**LOC107917815 NAD(P)H dehydrogenase (quinone), Gossypium hirsutum**

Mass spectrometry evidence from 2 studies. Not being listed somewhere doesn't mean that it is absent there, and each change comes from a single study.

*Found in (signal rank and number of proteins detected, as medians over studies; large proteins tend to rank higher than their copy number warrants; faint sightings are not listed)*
anther: #190 of 3100 (1 study)
pollen, binucleate microspore stage: #290 of 4500 (1 study)
mature pollen: #450 of 4400 (1 study)
pollen, uninucleate microspore stage: #890 of 4400 (1 study)
leaf: #740 of 3000 (1 study)
pollen: #430 of 810 (1 study)
pollen, tetrad stage: #1500 of 4400 (1 study)